# Schizosaccharomyces pombe Putative alpha,alpha-trehalose-phosphate synthase [UDP-forming] 100 kDa subunit (SPAC22F8.05) [Q9UUI7]

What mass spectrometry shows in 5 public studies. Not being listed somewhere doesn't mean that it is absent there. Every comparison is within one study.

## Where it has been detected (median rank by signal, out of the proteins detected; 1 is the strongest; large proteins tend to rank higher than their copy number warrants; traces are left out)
cultured cells: rank 920 of 2400 (3 studies, 700 to 1200)

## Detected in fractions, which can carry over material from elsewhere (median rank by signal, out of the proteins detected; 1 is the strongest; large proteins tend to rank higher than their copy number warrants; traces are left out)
cultured cells, culture medium: rank 640 of 2800 (1 study)

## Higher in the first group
fission yeast p41-nmt1:slp1 cells grown in EMM; thiamine (4 h, slp1 repression) vs 0 h: 2.3× (n=4)
fission yeast p41-nmt1:slp1 cells grown in EMM; thiamine (5 h, slp1 repression) vs 0 h: 2.5× (n=4)
fission yeast p41-nmt1:slp1 cells grown in EMM; thiamine (6 h, slp1 repression) vs 0 h: 3× (n=4)
Schizosaccharomyces pombe whole-cell lysates; phosphate-free medium for 4 h vs before starvation: 2.6×
Schizosaccharomyces pombe whole-cell lysates; phosphate-free medium for 8 h vs before starvation: 4.4×
Schizosaccharomyces pombe whole-cell lysates; phosphate-free medium for 12 h vs before starvation: 5.1×
Schizosaccharomyces pombe whole-cell lysates; phosphate-free medium for 24 h vs before starvation: 5.2×